== Nuclear factor of activated T-cells, cytoplasmic 4 (NFATC4), Homo sapiens ==

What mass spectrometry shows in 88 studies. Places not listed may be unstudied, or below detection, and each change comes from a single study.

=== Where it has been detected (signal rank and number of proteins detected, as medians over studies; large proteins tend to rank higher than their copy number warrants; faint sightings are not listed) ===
fibroblasts (Homo sapiens with Murine respirovirus)  no. 1800 of 7300 (1 study)
1BR3-hTERT cells  no. 2100 of 7400 (1 study)
BT-549 cells  no. 2200 of 7200 (2 studies, 1900 to 2400)
D283 Med cells  no. 2700 of 9600 (1 study)
pleura  no. 2200 of 5500 (1 study)
fibroblasts  no. 2600 of 7500 (2 studies, 1700 to 3500)
foreskin fibroblasts  no. 2600 of 7200 (1 study)
soleus muscle  no. 2500 of 5800 (1 study)
gingival fibroblasts (Homo sapiens with Human alphaherpesvirus 1)  no. 2400 of 5200 (1 study)
BJ-5ta cells  no. 2700 of 6400 (1 study)
skin fibroblasts  no. 2500 of 4100 (3 studies, 1600 to 3300)
dermal fibroblasts  no. 3100 of 6100 (4 studies, 2200 to 3900)
fibroblasts (Homo sapiens with human cytomegalovirus)  no. 3300 of 6600 (1 study)
cerebral organoids  no. 3500 of 6900 (2 studies, 1700 to 5200)
HFFF-TERT fibroblasts (Homo sapiens with human cytomegalovirus)  no. 3600 of 7300 (1 study)
T47D cells  no. 3600 of 6900 (1 study)
dental pulp stem cells  no. 2900 of 4400 (1 study)
HEK293T cells  no. 4000 of 7800 (2 studies, 3600 to 4300)
mesangial cells  no. 3700 of 6800 (1 study)
DAOY cells  no. 3700 of 7000 (1 study)
HFFF-TERT fibroblasts (Homo sapiens with Human betaherpesvirus 5)  no. 3800 of 7000 (2 studies, 2500 to 5000)
GSC456 glioblastoma stem cells  no. 3800 of 7000 (1 study)
adrenal gland  no. 3600 of 6300 (1 study)
HFFF2 cells  no. 3800 of 6700 (1 study)
iPSC-derived retinal pigment epithelium  no. 4200 of 7600 (1 study)
synovial fibroblasts  no. 3700 of 6000 (1 study)
osteoblasts  no. 4200 of 7100 (1 study)
mesenchymal stem cells  no. 4200 of 6900 (2 studies, 3300 to 5100)
umbilical vein endothelial cells  no. 4200 of 6500 (1 study)
bone marrow mesenchymal stromal cells  no. 4000 of 5800 (1 study)
lentoid bodies  no. 5000 of 8700 (1 study)
tumor  no. 4200 of 6200 (1 study)
choroid plexus organoids  no. 4300 of 6300 (1 study)
embryoid bodies  no. 4700 of 7200 (1 study)
embryonic stem cells  no. 5300 of 9000 (1 study)
pancreatic tumor  no. 5100 of 8200 (2 studies, 5000 to 5100)
NALM-6 cells  no. 5100 of 8100 (1 study)
cancer cell lines  no. 4800 of 7300 (1 study)
induced pluripotent stem cells  no. 4900 of 7200 (1 study)
HEK293 cells  no. 5700 of 9000 (3 studies, 5300 to 6000)
IMR-90 cells  no. 5700 of 8500 (1 study)
SH-SY5Y cells  no. 6000 of 9400 (1 study)
ovarian tumor  no. 5900 of 8900 (1 study)
kidney tubular epithelial cells  no. 6100 of 9200 (1 study)
1321N1 cells  no. 7000 of 11000 (1 study)

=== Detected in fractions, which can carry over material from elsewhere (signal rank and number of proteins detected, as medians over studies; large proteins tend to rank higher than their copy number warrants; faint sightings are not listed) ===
fibroblasts, cytosol  no. 1100 of 6100 (1 study)
fibroblasts, cytosol (Homo sapiens with Murine respirovirus)  no. 1100 of 5900 (1 study)

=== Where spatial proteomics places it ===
cytosol  U2OS cells, NCI-H727 cells, HEK293 cells, SGBS preadipocytes

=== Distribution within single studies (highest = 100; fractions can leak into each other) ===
BT-549 cells 100, HCC1187 cells 16, HCC1569 cells 14, HCC70 cells 14, down to HCC1937 cells 6
BT-549 cells 100, SUM185PE cells 40, HCC1937 cells 24, HCC1599 cells 19, down to MDA-MB-468 cells 14
foreskin fibroblasts 100, embryoid bodies 34, induced pluripotent stem cells 26
foreskin fibroblasts 100, embryoid bodies 61, embryonic stem cells 50
SK-MEL-3 cells 100, RPMI-7951 cells 81, A375 cells 68, SK-MEL-1 cells 67, down to SH-4 cells 39
COG-LL-402h cells 100, COG-LL-319h cells 86, MHH-CALL-3 cells 78, RCH-ACV cells 73, down to P12-ICHIKAWA cells 9

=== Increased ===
human 1BR3-hTERT immortalized fibroblasts; 6 Gy irradiation (48 h) vs untreated, in PBRM1 knockout cells: 1.4x (n=2)
human AC16 cardiomyocyte cell line cells; shRPL3 with RPL3L expression vs parental RPL3-expressing cells, both with doxycycline for 8 days: 1.7x (n=3)
CD34-positive hematopoietic stem cells from mobilized peripheral blood of healthy donors, expanded in vitro; 14 days on 2D polystyrene vs day 0: quantified only in 2D polystyrene (n=4)
H9 human embryonic stem cells differentiating into induced neurons by NGN2 induction; day 1 vs day 0 of neuronal differentiation: 3.1x (n=2)
H9 human embryonic stem cells differentiating into induced neurons by NGN2 induction; day 2 vs day 0 of neuronal differentiation: 3.2x (n=2)
H9 human embryonic stem cells differentiating into induced neurons by NGN2 induction; day 4 vs day 0 of neuronal differentiation: 3.2x (n=2)
H9 human embryonic stem cells differentiating into induced neurons by NGN2 induction; day 6 vs day 0 of neuronal differentiation: 2.9x (n=2); this study has 3 more such comparisons
human KOLF2.1J iPSCs differentiated into neurons in culture; day 3 of neuronal differentiation vs undifferentiated iPSCs: 4.1x (n=5)
human KOLF2.1J iPSCs differentiated into neurons in culture; day 21 of neuronal differentiation vs undifferentiated iPSCs: 3.5x (n=5)
human MDA-MB-231 triple-negative breast cancer cells; cisplatin-resistant vs cisplatin-sensitive: 2.2x (n=3)
human MDA-MB-231 triple-negative breast cancer cells; cisplatin-resistant vs cisplatin-sensitive: 1.9x (n=3)
human NB1 neuroblastoma cells; ALKAL2 with lorlatinib vs ALKAL2 alone, 24 h: 1.3x (n=2)
human OCI-Ly8 diffuse large B cell lymphoma cells; DOT1L inhibitor vs DMSO: 1.6x (n=4)
human OCI-Ly8 diffuse large B cell lymphoma cells; DOT1L inhibitor plus EZH2 inhibitor vs DMSO: 1.7x (n=4)
in vitro differentiated human SGBS adipocytes; 10 µM TCBPA vs DMSO (8 days): 1.5x (n=4)

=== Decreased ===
human ASC/TERT1 adipose-derived mesenchymal stem cells carrying an empty vector; osteogenic induction for 14 days vs growth medium (day 0), mock control cells: 1.6x (n=3)
adipocytes differentiated in culture from stromal vascular fraction cells of human subcutaneous adipose tissue; rosiglitazone vs solvent control: 1.9x (n=7)
human HFF-1 foreskin fibroblasts; HCMV infection (72 h) vs mock, in wild-type cells: 3.2x (n=4)
human HMC3 microglial cells; narciclasine (24 h) vs DMSO: 1.9x (n=3)
human induced pluripotent stem cells 201B7 vs human dermal fibroblasts HDF1388 in culture; iPSC 201B7 vs parental dermal fibroblasts: 5x (n=3)
in vitro differentiated human SGBS adipocytes; rosiglitazone vs DMSO (8 days): 1.8x (n=3)

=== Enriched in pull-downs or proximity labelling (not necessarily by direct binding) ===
anti-FLAG pull-downs from human HEK293T cells; FLAG-GABARAPL1 pull-down vs control: quantified only in GABARAPL1 WT (n=2)
streptavidin pull-downs of APEX2-labelled proteins from human HEK293T cells expressing APEX2 fusion constructs; wild-type ZFP36L1-APEX2 pull-down vs GFP-APEX2 control: 3.1x (n=3)
streptavidin pull-downs of biotinylated proteins from human HEK293 T-REx cells expressing miniTurboID-V5; PRICKLE2 miniTurboID vs miniTurboID alone: 6.1x (n=5)
streptavidin pull-downs of biotinylated proteins from human HEK293 T-REx cells expressing miniTurboID-V5; PRICKLE3 miniTurboID vs miniTurboID alone: 4.2x (n=5)
streptavidin pull-downs of biotinylated proteins from human MRC-5/hTERT lung fibroblasts expressing TurboID fusions; TYK2-TurboID vs TurboID-GFP-NES, both with IFN-α2 for 20 min: quantified only in TYK2 20 min (n=3)
streptavidin pull-downs of biotinylated proteins from human MRC-5/hTERT lung fibroblasts expressing TurboID fusions; TYK2-TurboID vs TurboID-GFP-NES, both with IFN-α2 for 120 min: quantified only in TYK2 120 min (n=3)
anti-EdU/streptavidin pull-downs of repaired chromatin from hTert-immortalised human skin fibroblasts; UVC-irradiated EdU-labelled vs non-irradiated EdU-labelled: 2.5x (n=3)
anti-EdU/streptavidin pull-downs of repaired chromatin from hTert-immortalised human skin fibroblasts; UVC-irradiated EdU-labelled vs UVC-irradiated unlabelled: 3.1x (n=3)

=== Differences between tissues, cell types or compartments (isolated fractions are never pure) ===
Homo sapiens; cultured fibroblasts vs cultured keratinocytes: quantified only in fibroblasts (n=5)
Homo sapiens; fibroblasts vs iPSCs: 3.5x higher (n=3)
Homo sapiens; foreskin fibroblasts vs H9 embryonic stem cells: 2x higher (n=3)
Homo sapiens; foreskin fibroblasts vs HS980 embryonic stem cells: 2.4x higher (n=3)

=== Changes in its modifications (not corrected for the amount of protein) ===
S213 phosphorylation (Q14934): human cardiac myocytes (HCM) in culture; 10% serum (10 min) vs untreated: 1.6x higher (n=4)
S213 phosphorylation (Q14934): human ML-1 cells; 10% serum (10 min) vs untreated: 2.6x lower (n=4)
S213 and/or S217 phosphorylation (Q14934): human foreskin fibroblast HFF-1 cells; monkeypox virus infection (24 h) vs mock: 2.3x lower (n=5)
S213 and/or S217 phosphorylation (Q14934): human SH-SY5Y neuroblastoma cells, serum-starved for 4 h; IGF-1 (10 nM, 15 min) vs unstimulated: 1.7x lower (n=6)
S217 phosphorylation (Q14934): human BL-2 Burkitt lymphoma cells; 30 min anti-IgM stimulation vs unstimulated, both with DMSO solvent: 1.4x higher (n=2)
S217 phosphorylation (Q14934): human cardiac myocytes (HCM) in culture; 10% serum (10 min) vs untreated: 1.6x higher (n=4)
S217 phosphorylation (Q14934): human ML-1 cells; 10% serum (10 min) vs untreated: 2.6x lower (n=4)
S221 phosphorylation (Q14934): human ML-1 cells; 10% serum (10 min) vs untreated: 3.1x lower (n=4)
S259 phosphorylation (Q14934): human cardiac myocytes (HCM) in culture; 10% serum (10 min) vs untreated: 1.9x higher (n=4)
S264 phosphorylation (Q14934): human cardiac myocytes (HCM) in culture; 10% serum (10 min) vs untreated: 1.6x higher (n=4)
S272 phosphorylation (Q14934): human BL-2 Burkitt lymphoma cells; 30 min anti-IgM stimulation vs unstimulated, both with DMSO solvent: 1.6x higher (n=2)
S272 phosphorylation (Q14934): human cardiac myocytes (HCM) in culture; 10% serum (10 min) vs untreated: 3.2x higher (n=4)
S272 phosphorylation (Q14934): human D425 medulloblastoma cells; bFGF (50 ng/ml, 5 min) vs PBS, both with DMSO pretreatment: 1.9x higher (n=3)
S272 phosphorylation (Q14934): human D425 medulloblastoma cells; bFGF (50 ng/ml, 5 min) vs PBS, both with Prostetin pretreatment: 1.9x higher (n=3)
S289 phosphorylation (Q14934): human RPE-1 retinal pigment epithelial cells; kinase-dead DYRK1A(K188R)-SFB vs wild-type DYRK1A-SFB overexpression: 1.4x lower (n=4)
S289 phosphorylation (Q14934): differentiated human SGBS adipocytes at day 12; 2 µM rosiglitazone vs solvent control: 4x lower (n=4)
S311 phosphorylation (Q14934): human BL-2 Burkitt lymphoma cells; 30 min anti-IgM stimulation vs unstimulated, both with DMSO solvent: 1.5x higher (n=2)
S311 phosphorylation (Q14934): human D425 medulloblastoma cells; bFGF (50 ng/ml, 5 min) vs PBS, both with DMSO pretreatment: 1.3x higher (n=3)
S311 phosphorylation (Q14934): human retinal pigment epithelial cells; USP7 inhibitor (4 h) vs untreated: 1.6x higher (n=2)
S311 phosphorylation (Q14934): human RPE1 epithelial cells; DYRK1B-SFB overexpression (doxycycline, 36 h) vs DYRK1B control line: 2.1x higher (n=2)
S311 phosphorylation (Q14934): human pluripotent stem cells differentiating into cerebral organoids; 8 days vs 0 min of differentiation: 1.5x higher (n=4)
S334 phosphorylation (Q14934): human retinal pigment epithelial cells; okadaic acid vs untreated: 1.3x lower (n=3)
S334 phosphorylation (Q14934): differentiated human SGBS adipocytes at day 12; 2 µM rosiglitazone vs solvent control: quantified only in solvent (n=4)
S334 phosphorylation (Q14934): differentiated human SGBS adipocytes at day 12 vs human SGBS preadipocytes; differentiated adipocytes (solvent) vs preadipocytes: 5.6x lower (n=4)
S334 phosphorylation (Q14934): human pluripotent stem cells differentiating into cerebral organoids; 8 days vs 0 min of differentiation: 2x higher (n=4)
S382 phosphorylation (Q14934): human cardiac myocytes (HCM) in culture; 10% serum (10 min) vs untreated: 5.9x lower (n=4)
S382 phosphorylation (Q14934): human ML-1 cells; 10% serum (10 min) vs untreated: 3.7x lower (n=4)
S5 phosphorylation (Q14934): human NCI-H358 lung cancer cells; MRTX1257 (24 h) vs DMSO: 1.9x higher (n=4)
T124 phosphorylation (Q14934): human RPE-1 retinal pigment epithelial cells; DYRK1A(WT)-SFB overexpression vs parental: 1.4x higher (n=4)
T124 phosphorylation (Q14934): human RPE-1 retinal pigment epithelial cells; kinase-dead DYRK1A(K188R)-SFB vs wild-type DYRK1A-SFB overexpression: 1.5x lower (n=4)
T226 phosphorylation (Q14934): human cardiac myocytes (HCM) in culture; 10% serum (10 min) vs untreated: 2.9x lower (n=4)
T226 phosphorylation (Q14934): human ML-1 cells; 10% serum (10 min) vs untreated: 2.9x lower (n=4)